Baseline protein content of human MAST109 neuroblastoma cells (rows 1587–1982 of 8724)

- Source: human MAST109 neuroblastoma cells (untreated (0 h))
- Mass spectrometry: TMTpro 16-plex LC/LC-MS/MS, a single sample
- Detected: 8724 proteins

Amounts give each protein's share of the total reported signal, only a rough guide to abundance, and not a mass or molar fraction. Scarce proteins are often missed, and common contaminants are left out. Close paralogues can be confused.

rank,symbol,amount (ppm)
1587,HCFC1,90
1588,APMAP,90
1589,ME2,89
1590,COPS2,89
1591,GIGYF2,89
1592,PDCL,89
1593,RBFOX3,89
1594,FMC1,89
1595,CHEK1,89
1596,PRMT5,89
1597,CPNE1,89
1598,SRBD1,89
1599,ZC3H13,89
1600,NCSTN,89
1601,PWP2,89
1602,DLGAP4,88
1603,TLE1,88
1604,CHD5,88
1605,COIL,88
1606,PGLS,88
1607,RPL37A,88
1608,GEMIN4,88
1609,SLC25A1,88
1610,RPF2,88
1611,ROCK1,88
1612,TNPO3,88
1613,MRPS16,88
1614,EPM2AIP1,88
1615,RGPD3,88
1616,MRPL4,88
1617,MAOA,88
1618,RGPD5,88
1619,MTCL3,87
1620,TXNL4A,87
1621,USP7,87
1622,AFDN,87
1623,GSPT2,87
1624,SUMO1,87
1625,NCBP2,87
1626,RAB5A,87
1627,PRPSAP2,87
1628,CDK5,87
1629,MAP1A,87
1630,EIF6,87
1631,ATP5PB,87
1632,SLK,87
1633,LSM8,87
1634,ASAH1,87
1635,P4HA1,87
1636,EXOC4,86
1637,RIF1,86
1638,PRTFDC1,86
1639,SP100,86
1640,MDC1,86
1641,ATF7IP,86
1642,NCAPD2,86
1643,RNF40,86
1644,SACS,86
1645,VPS35,86
1646,ATP1B3,86
1647,RPRD2,86
1648,CDC42BPB,86
1649,HSDL1,86
1650,CEBPZ,86
1651,SLC30A9,86
1652,GTF3C1,86
1653,MICOS13,86
1654,YLPM1,85
1655,OTUD6B,85
1656,WDR3,85
1657,B7Z2W3,85
1658,DDX50,85
1659,HDX,85
1660,EMILIN1,85
1661,ARHGAP35,85
1662,CPSF1,85
1663,HIP1,85
1664,LSM3,85
1665,ORC5,85
1666,CETN2,85
1667,SCRIB,85
1668,COX2,85
1669,PUS1,85
1670,SOS1,85
1671,THOC2,85
1672,PPP2R5C,84
1673,UTP18,84
1674,GNA11,84
1675,LARP7,84
1676,DNAJC13,84
1677,CPLX1,84
1678,DDX41,84
1679,CLIC4,84
1680,SOX11,84
1681,CTNNA1,84
1682,TCF4,84
1683,GPSM1,84
1684,RAB8B,83
1685,POLDIP2,83
1686,TMA7,83
1687,CALD1,83
1688,TFIP11,83
1689,B4DNN5,83
1690,ABCF1,83
1691,STAM,83
1692,ATAD2,83
1693,CSK,83
1694,EPS15L1,83
1695,TPP2,83
1696,RACGAP1,83
1697,BMS1,83
1698,KIFC1,83
1699,ZRANB2,83
1700,CAMSAP2,83
1701,ATOX1,83
1702,RAE1,82
1703,XAB2,82
1704,SUPT6H,82
1705,MAPK13,82
1706,BUB3,82
1707,HLTF,82
1708,PPHLN1,82
1709,YARS2,82
1710,DDX24,82
1711,MAPK8,82
1712,EEFSEC,82
1713,RBM12B,82
1714,GPD1L,82
1715,TCEAL3,82
1716,MAPK9,82
1717,FBLL1,82
1718,ABCD3,81
1719,MRPL14,81
1720,MTPAP,81
1721,B3KUZ6,81
1722,PREPL,81
1723,CWF19L1,81
1724,XPO5,81
1725,SYN1,81
1726,NCAPH,81
1727,COPB1,81
1728,DDX54,81
1729,RPL36AL,81
1730,RRP1B,81
1731,CDC42EP4,81
1732,ZFR,81
1733,DDX6,81
1734,DRG2,81
1735,YTHDF2,80
1736,MORC2,80
1737,ATP6V1F,80
1738,PGM3,80
1739,MRPL40,80
1740,GSTA4,80
1741,NUTF2,80
1742,MAP7D2,80
1743,MIA3,80
1744,SUCLG1,80
1745,EIF3B,80
1746,SLC9A3R1_72744856_401aa,80
1747,KIF3C,80
1748,PPP1R7,80
1749,SH3GL2,80
1750,RAD21,80
1751,NOMO3,80
1752,SETMAR,80
1753,DNAJB6,80
1754,PSMA8,80
1755,NOMO2,80
1756,ATAT1,80
1757,ATP6V1C1,80
1758,JPT2,80
1759,ENY2,79
1760,SRC,79
1761,NIFK,79
1762,PPP2R2A,79
1763,NOMO1,79
1764,B4E0D5,79
1765,TARS2,79
1766,HPRT1,79
1767,KIF3B,79
1768,RUFY1,79
1769,SURF6,79
1770,HP1BP3,79
1771,RFC1,79
1772,TMOD2,78
1773,PHF21A,78
1774,BOD1,78
1775,PRIM1,78
1776,PALS2,78
1777,MRPL13,78
1778,GAA,78
1779,TCEAL5,78
1780,PSMD5,78
1781,MGEA5_103577868_946aa,78
1782,ABCB1,78
1783,DPH5,78
1784,EIF4E,78
1785,RRP36,78
1786,RSBN1,78
1787,SNRPA1,78
1788,SACM1L,78
1789,SRP54,78
1790,PRKAR1A,78
1791,RBMXL3,77
1792,OGA,77
1793,DNAJC19,77
1794,UBXN7,77
1795,NOVA1,77
1796,CLPX,77
1797,PIP4K2B,77
1798,MRPS35,77
1799,POLR1E,77
1800,SLC7A5,77
1801,CPS1,77
1802,MRPS34,77
1803,MYCBP2,77
1804,SSR3,77
1805,SARM1,77
1806,FOXK1,77
1807,UFD1,77
1808,MRPL27,77
1809,ANKHD1,77
1810,ARHGEF7,76
1811,CHAF1B,76
1812,LCMT1,76
1813,URI1,76
1814,CPEB2,76
1815,AKR1C3,76
1816,SLBP,76
1817,NOP53,76
1818,NAA25,76
1819,NDUFS4,76
1820,ZNF462,76
1821,NDUFB3,76
1822,CPD,76
1823,FADS2,76
1824,PUM3,75
1825,KIAA0415,75
1826,EMD,75
1827,PSMD11,75
1828,RFC3,75
1829,FKBP3,75
1830,RPS21,75
1831,RBM34,75
1832,uc001vpm.3,75
1833,ACSL1,75
1834,FLAD1,75
1835,PCYOX1,75
1836,ACBD3,75
1837,BCR,75
1838,IARS2,75
1839,RBM3,75
1840,DCAF1,75
1841,SEC61A2,75
1842,CUTC,75
1843,CDC27,75
1844,MRPL48,74
1845,RPAP3,74
1846,CCDC66,74
1847,NOL9,74
1848,RPL26L1,74
1849,CUL2,74
1850,ATP6V0A1,74
1851,BRD1,74
1852,MRPS31,74
1853,REXO2,74
1854,NDUFA7,74
1855,XPO7,74
1856,A0A075EKM8,74
1857,ARVCF,73
1858,POLR2C,73
1859,DDC,73
1860,AQR,73
1861,RPL35,73
1862,NDUFB10,73
1863,MRPL44,73
1864,Q59EJ5,73
1865,RBM6,73
1866,AKAP9,73
1867,SNF8,73
1868,TDRKH,73
1869,PLD3,73
1870,SNX27,73
1871,SAP30BP,73
1872,NCOA5,73
1873,PHC2,73
1874,TRAPPC8,73
1875,CFDP1,72
1876,MMAB,72
1877,JAM3,72
1878,UBA6,72
1879,PHIP,72
1880,TMX3,72
1881,EDARADD,72
1882,TERF2IP,72
1883,NAPG,72
1884,GPATCH8,72
1885,AHCYL1,72
1886,SETD2,72
1887,AATF,72
1888,EXOC2,72
1889,CTDSPL2,72
1890,HMGN4,72
1891,ALKBH5,72
1892,BABAM1,72
1893,PBDC1,72
1894,GRHPR,72
1895,ARRB1,72
1896,OXA1L,72
1897,MED12,72
1898,ASCC1,72
1899,ZC3H6,71
1900,CUL4B,71
1901,SKIC2,71
1902,TNKS1BP1,71
1903,ABCA2,71
1904,PUM2,71
1905,NDUFS6,71
1906,CCDC86,71
1907,CHAMP1,71
1908,TIMM9,71
1909,GNL3,71
1910,AMPD2,71
1911,BAZ1A,71
1912,MRE11,71
1913,CUL5,71
1914,HDAC6,71
1915,PDHX,71
1916,SPTLC1,71
1917,uc001nrz.1,70
1918,CBX3,70
1919,EIF4G3,70
1920,ALDH5A1,70
1921,TTLL12,70
1922,GATAD2A,70
1923,SYAP1,70
1924,RAP1B,70
1925,TKFC,70
1926,MRPL1,70
1927,UBE2Q1,70
1928,CLIC1,70
1929,DHX16,70
1930,UBQLN2,70
1931,CCDC51,70
1932,EXOSC10,70
1933,RAB5B,70
1934,NAPB,70
1935,PAPOLA,70
1936,GOLGB1,69
1937,B4DJI8,69
1938,SPECC1,69
1939,BLM,69
1940,NTPCR,69
1941,FMNL3,69
1942,CHMP1A,69
1943,PGM1,69
1944,UBE2C,69
1945,NOC2L,69
1946,PRKRA,69
1947,UBL4A,69
1948,POLR2H,69
1949,MTX1,69
1950,ACACA,69
1951,RRM2,69
1952,ILKAP,69
1953,IDE,69
1954,CHMP7,68
1955,THOC7,68
1956,GRWD1,68
1957,RAB39B,68
1958,SAR1B,68
1959,CDK9,68
1960,SPCS3,68
1961,L1CAM,68
1962,RALYL,68
1963,ATP6V1D,68
1964,MRPL46,68
1965,SF3B6,68
1966,GTF3C2,68
1967,CDV3,68
1968,SNX5,68
1969,WUGSC,68
1970,ZNF24,68
1971,SDF4,68
1972,ATL1,68
1973,PLCG1,68
1974,AKR1C1,68
1975,OXSR1,68
1976,BOLA2,68
1977,B4DLN1,68
1978,ALDH3A2,67
1979,PPIG,67
1980,TOX4,67
1981,MRRF,67
1982,FIP1L1,67